# Streptococcus pneumoniae eno, Enolase

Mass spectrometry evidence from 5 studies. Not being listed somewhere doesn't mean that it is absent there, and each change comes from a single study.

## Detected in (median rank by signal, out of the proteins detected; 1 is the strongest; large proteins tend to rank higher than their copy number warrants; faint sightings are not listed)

* cultured cells  rank 2 of 1100 (3 studies, 1 to 6)

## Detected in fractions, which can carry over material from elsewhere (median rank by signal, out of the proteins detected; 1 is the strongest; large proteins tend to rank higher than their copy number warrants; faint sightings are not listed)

* cultured cells, extracellular vesicles  rank 20 of 660 (1 study)
* cultured cells, cell surface  rank 14 of 150 (1 study)